Title: PSD95-proximal proteome at stratum radiatum synapses of mouse hippocampal CA1 (rows 1–198 of 596)

Stratum radiatum holds the proximal apical dendrites of CA1 pyramidal neurons, where Schaffer collateral axons from CA3 form most of their excitatory synapses. An intrabody against endogenous PSD95 fused to the biotin ligase TurboID was expressed in CA1 pyramidal neurons, and biotinylated proteins were captured from this layer. These were compared with proteins labelled by an untargeted control TurboID.

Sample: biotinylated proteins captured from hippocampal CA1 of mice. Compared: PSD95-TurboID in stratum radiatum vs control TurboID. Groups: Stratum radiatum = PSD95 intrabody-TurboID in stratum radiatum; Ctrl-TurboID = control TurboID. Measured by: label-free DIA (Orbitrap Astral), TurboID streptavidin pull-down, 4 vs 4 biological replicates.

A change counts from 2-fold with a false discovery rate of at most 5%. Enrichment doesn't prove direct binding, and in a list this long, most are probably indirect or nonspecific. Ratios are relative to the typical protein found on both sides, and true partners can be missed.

Of 6651 proteins tested, 596 were enriched.

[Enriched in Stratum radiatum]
Arc (Activity-regulated cytoskeleton-associated protein): 26×
Dlg4 (Disks large homolog 4): 21×
Prr7 (Proline-rich protein 7): 20×
Baiap2 (BAR/IMD domain-containing adapter protein 2): 20×
Iqsec2 (IQ motif and SEC7 domain-containing protein 2): 17×
Shisa7 (Protein shisa-7): 14×
Adgrb2 (Adhesion G protein-coupled receptor B2): 14×
Cacng3 (Voltage-dependent calcium channel gamma-3 subunit): 14×
Dlgap4 (Disks large-associated protein 4): 13×
Lrrc4 (Leucine-rich repeat-containing protein 4): 13×
Lrrtm2 (Leucine-rich repeat transmembrane neuronal protein 2): 12×
Anks1b (Ankyrin repeat and sterile alpha motif domain-containing protein 1B): 12×
Fam81a (Protein FAM81A): 12×
Adgrb1 (Adhesion G protein-coupled receptor B1): 11×
Dok6 (Docking protein 6): 11×
Cdkl5 (Cyclin-dependent kinase-like 5): 11×
Lrrtm1 (Leucine-rich repeat transmembrane neuronal protein 1): 11×
Lrrc4b (Leucine-rich repeat-containing protein 4B): 10×
Cacng2 (Voltage-dependent calcium channel gamma-2 subunit): 10×
Shisa6 (Protein shisa-6): 10×
Dab2ip (Disabled homolog 2-interacting protein): 10×
Grin2a (Glutamate receptor ionotropic, NMDA 2A): 9.9×
Adgra1 (Adhesion G protein-coupled receptor A1): 9.9×
Abtb3 (Ankyrin repeat- and BTB/POZ domain-containing protein 3): 9.8×
Grin1 (Glutamate receptor ionotropic, NMDA 1): 9.6×
Ntrk3 (NT-3 growth factor receptor): 9.3×
Cacng8 (Voltage-dependent calcium channel gamma-8 subunit): 9.2×
Dlgap3 (Disks large-associated protein 3): 8.8×
Ccdc120 (Coiled-coil domain-containing protein 120): 8.6×
Syngap1 (Ras/Rap GTPase-activating protein SynGAP): 8.6×
Adgrb3 (Adhesion G protein-coupled receptor B3): 8.6×
B630019K06Rik (Uncharacterized protein): 8.6×
Nlgn1 (Neuroligin-1): 8.5×
Nedd4l (E3 ubiquitin-protein ligase NEDD4-like): 8.3×
Ppp1r16b (Protein phosphatase 1 regulatory inhibitor subunit 16B): 8.2×
Spns2 (Sphingosine-1-phosphate transporter SPNS2): 8.2×
Dlg2 (Disks large homolog 2): 8.1×
Nlgn2 (Neuroligin-2): 8×
Slitrk5 (SLIT and NTRK-like protein 5): 8×
Pelp1 (Proline-, glutamic acid- and leucine-rich protein 1): 7.9×
Pkp2 (Plakophilin-2): 7.8×
Grin2b (Glutamate receptor ionotropic, NMDA 2B): 7.8×
Fnbp1l (Formin-binding protein 1-like): 7.7×
Neto2 (Neuropilin and tolloid-like protein 2): 7.4×
Stox2 (Storkhead-box protein 2): 7.4×
Smurf1 (E3 ubiquitin-protein ligase SMURF1): 7.2×
Cnksr2 (Connector enhancer of kinase suppressor of ras 2): 7.2×
Dact3 (Dapper homolog 3): 7×
Dnajb5 (DnaJ homolog subfamily B member 5): 6.9×
Dusp10 (Dual specificity protein phosphatase 10): 6.8×
Ildr2 (Immunoglobulin-like domain-containing receptor 2): 6.8×
Nyap1 (Neuronal tyrosine-phosphorylated phosphoinositide-3-kinase adapter 1): 6.8×
Gria1 (Glutamate receptor 1): 6.8×
Epb41l4b (Band 4.1-like protein 4B): 6.7×
Elfn2 (Protein phosphatase 1 regulatory subunit 29): 6.7×
Shisa9 (Protein shisa-9): 6.7×
Dlgap1 (Disks large-associated protein 1): 6.7×
Dlg3 (Disks large homolog 3): 6.6×
Spem1 (Spermatid maturation protein 1): 6.5×
Slitrk4 (SLIT and NTRK-like protein 4): 6.5×
Iqsec1 (IQ motif and SEC7 domain-containing protein 1): 6.4×
Cpne8 (Copine-8): 6.2×
Cyth2 (Cytohesin-2): 6.1×
Adam22 (Disintegrin and metalloproteinase domain-containing protein 22): 6.1×
Lzts3 (Leucine zipper putative tumor suppressor 3): 6.1×
Nck2 (Cytoplasmic protein NCK2): 6×
Slc6a6 (Sodium- and chloride-dependent taurine transporter): 6×
Psd (PH and SEC7 domain-containing protein 1): 5.9×
Dlgap2 (Disks large-associated protein 2): 5.9×
Neto1 (Neuropilin and tolloid-like protein 1): 5.8×
Lrrc4c (Leucine-rich repeat-containing protein 4C): 5.8×
Frs3 (Fibroblast growth factor receptor substrate 3): 5.8×
Gria2 (Glutamate receptor 2): 5.8×
Tamalin (General receptor for phosphoinositides 1-associated scaffold protein): 5.5×
Gria4 (Glutamate receptor 4): 5.5×
Cit (Citron Rho-interacting kinase): 5.4×
Rasl11b (Ras-like protein family member 11B): 5.4×
Prickle1 (Prickle-like protein 1): 5.4×
Dlg1 (Disks large homolog 1): 5.3×
Erbb4 (Receptor tyrosine-protein kinase erbB-4): 5.3×
Kalrn (Kalirin): 5.2×
Gsg1l (Germ cell-specific gene 1-like protein): 5.1×
Frmpd4 (FERM and PDZ domain-containing protein 4): 5.1×
N4bp3 (NEDD4-binding protein 3): 5.1×
Plppr4 (Phospholipid phosphatase-related protein type 4): 5×
Ulk2 (Serine/threonine-protein kinase ULK2): 5×
Plekhg1: 5×
Grid2 (Glutamate receptor ionotropic, delta-2): 4.8×
Ajap1 (Adherens junction-associated protein 1): 4.8×
Il1rap (Interleukin-1 receptor accessory protein): 4.8×
Spata2 (Spermatogenesis-associated protein 2): 4.8×
Zdhhc14 (Palmitoyltransferase ZDHHC14): 4.8×
Hunk (Hormonally up-regulated neu tumor-associated kinase): 4.8×
Gria3 (Glutamate receptor 3): 4.7×
Shank3 (SH3 and multiple ankyrin repeat domains protein 3): 4.7×
Grik2 (Glutamate receptor ionotropic, kainate 2): 4.6×
Slitrk2 (SLIT and NTRK-like protein 2): 4.6×
Arvcf (Splicing regulator ARVCF): 4.5×
Epha6 (Ephrin type-A receptor 6): 4.5×
Kcnj12 (ATP-sensitive inward rectifier potassium channel 12): 4.5×
Tanc2 (Protein TANC2): 4.5×
Unc5a (Netrin receptor UNC5A): 4.5×
Arhgap39 (Rho GTPase-activating protein 39): 4.5×
Kcnj4 (Inward rectifier potassium channel 4): 4.4×
Prrt1 (Proline-rich transmembrane protein 1): 4.4×
Zdhhc8 (Palmitoyltransferase ZDHHC8): 4.4×
Adora1 (Adenosine receptor A1): 4.4×
Crbn (Protein cereblon): 4.4×
Cyth3 (Cytohesin-3): 4.4×
Cacna1e (Voltage-dependent R-type calcium channel subunit alpha-1E): 4.3×
Dgki (Diacylglycerol kinase iota): 4.2×
Peli1 (E3 ubiquitin-protein ligase pellino homolog 1): 4.2×
Igsf11 (Immunoglobulin superfamily member 11): 4.2×
Prickle2 (Prickle-like protein 2): 4.2×
Plscr3 (Phospholipid scramblase 3): 4.2×
Tanc1 (Protein TANC1): 4.2×
Il1rapl1 (Interleukin-1 receptor accessory protein-like 1): 4.2×
Rin1 (Ras and Rab interactor 1): 4×
Kcna4 (Potassium voltage-gated channel subfamily A member 4): 4×
Lrfn2 (Leucine-rich repeat and fibronectin type-III domain-containing protein 2): 4×
Prag1 (Inactive tyrosine-protein kinase PRAG1): 4×
Plppr2 (Phospholipid phosphatase-related protein type 2): 4×
Atp6v0c (V-type proton ATPase 16 kDa proteolipid subunit c): 3.9×
Flrt2 (Leucine-rich repeat transmembrane protein FLRT2): 3.9×

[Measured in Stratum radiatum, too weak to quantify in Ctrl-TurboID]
Il1rapl2 (X-linked interleukin-1 receptor accessory protein-like 2): 4/4 replicates
Kcnn3 (Small conductance calcium-activated potassium channel protein 3): 4/4 replicates
Gab3 (GRB2-associated-binding protein 3): 4/4 replicates
Neu3 (Sialidase-3): 4/4 replicates
Ifitm10 (Interferon-induced transmembrane protein 10): 4/4 replicates
Sav1 (Protein salvador homolog 1): 4/4 replicates
Lzts2 (Leucine zipper putative tumor suppressor 2): 4/4 replicates
Adcy6 (Adenylate cyclase type 6): 4/4 replicates
Vangl2 (Vang-like protein 2): 4/4 replicates
Pcdhb16: 4/4 replicates
Sbk1 (Serine/threonine-protein kinase SBK1): 4/4 replicates
Klhl15 (Kelch-like protein 15): 4/4 replicates
Ptpn14 (Tyrosine-protein phosphatase non-receptor type 14): 4/4 replicates
Ulk1 (Serine/threonine-protein kinase ULK1): 4/4 replicates
Neurl1b (E3 ubiquitin-protein ligase NEURL1B): 4/4 replicates
Usp53 (Ubiquitin carboxyl-terminal hydrolase 53): 4/4 replicates
Steap3 (Metalloreductase STEAP3): 4/4 replicates
Inpp4b (Type II inositol 3,4-bisphosphate 4-phosphatase): 4/4 replicates
Dact2 (Dapper homolog 2): 4/4 replicates
Tubg1 (Tubulin gamma-1 chain): 4/4 replicates
Faap100 (Fanconi anemia core complex-associated protein 100): 4/4 replicates
Gcc1 (GRIP and coiled-coil domain-containing protein 1): 4/4 replicates
Adipor1 (Adiponectin receptor protein 1): 4/4 replicates
Cdh6 (Cadherin-6): 4/4 replicates
Smdt1 (Essential MCU regulator, mitochondrial): 4/4 replicates
Rell1 (RELT-like protein 1): 4/4 replicates
Adgra3 (Adhesion G protein-coupled receptor A3): 4/4 replicates
Kdelr2 (ER lumen protein-retaining receptor 2): 4/4 replicates
Usp2 (Ubiquitin carboxyl-terminal hydrolase 2): 4/4 replicates
Gpr63 (Probable G-protein coupled receptor 63): 4/4 replicates
Stox1 (Storkhead-box protein 1): 4/4 replicates
Grik4 (Glutamate receptor ionotropic, kainate 4): 4/4 replicates
Elovl5 (Very long chain fatty acid elongase 5): 4/4 replicates
Pcdhgc3: 4/4 replicates
Npy5r (Neuropeptide Y receptor type 5): 4/4 replicates
Stac (SH3 and cysteine-rich domain-containing protein): 4/4 replicates
Cspp1 (Centrosome and spindle pole associated protein 1): 4/4 replicates
Pheta1 (Sesquipedalian-1): 4/4 replicates
Pcdhb10: 4/4 replicates
Armc9 (LisH domain-containing protein ARMC9): 4/4 replicates
Flrt3 (Leucine-rich repeat transmembrane protein FLRT3): 4/4 replicates
Dyrk1b (Dual specificity tyrosine-phosphorylation-regulated kinase 1B): 4/4 replicates
Epha10 (Ephrin type-A receptor 10): 4/4 replicates
Uhmk1 (Serine/threonine-protein kinase Kist): 4/4 replicates
Ydjc (Carbohydrate deacetylase): 4/4 replicates
Tyk2 (Non-receptor tyrosine-protein kinase TYK2): 4/4 replicates
Mfsd10 (Major facilitator superfamily domain-containing protein 10): 4/4 replicates
Pcdhb13: 4/4 replicates
Pcdhga9: 4/4 replicates
Klhdc7a (Kelch domain-containing protein 7A): 4/4 replicates
Ptprk (Receptor-type tyrosine-protein phosphatase kappa): 4/4 replicates
Tubg2 (Tubulin gamma-2 chain): 4/4 replicates
Ntsr1 (Neurotensin receptor type 1): 4/4 replicates
Dock6 (Dedicator of cytokinesis protein 6): 4/4 replicates
Abcc5 (ATP-binding cassette sub-family C member 5): 4/4 replicates
Prr16 (Protein Largen): 4/4 replicates
Rusf1 (RUS family member 1): 4/4 replicates
Sec22a (Vesicle-trafficking protein SEC22a): 4/4 replicates
Vangl1 (Vang-like protein 1): 4/4 replicates
Jag2 (Protein jagged-2): 4/4 replicates
Ptprt (Receptor-type tyrosine-protein phosphatase T): 4/4 replicates
Dtx1 (E3 ubiquitin-protein ligase DTX1): 4/4 replicates
Rhbdl1 (Rhomboid-related protein 1): 4/4 replicates
Grid2ip (Delphilin): 4/4 replicates
Rhobtb2 (Rho-related BTB domain-containing protein 2): 4/4 replicates
Snx18 (Sorting nexin-18): 4/4 replicates
Socs7 (Suppressor of cytokine signaling 7): 4/4 replicates
Kctd17: 4/4 replicates
Slc10a4 (Sodium/bile acid cotransporter 4): 4/4 replicates
Slc41a1 (Solute carrier family 41 member 1): 4/4 replicates
Usp6nl (USP6 N-terminal-like protein): 4/4 replicates
Marchf1 (E3 ubiquitin-protein ligase MARCHF1): 4/4 replicates
Plcd3 (1-phosphatidylinositol 4,5-bisphosphate phosphodiesterase delta-3): 4/4 replicates
Hrh1 (Histamine H1 receptor): 4/4 replicates

Besides PSD95 (Dlg4) and Arc, the enriched proteins include the NMDA-receptor subunits Grin1 and Grin2a, AMPA-receptor auxiliary subunits (Cacng2, Cacng3, Cacng8, Shisa6, Shisa7) and the scaffolds Dlgap3 and Dlgap4. Together they describe the glutamate-receptor complexes of Schaffer collateral synapses.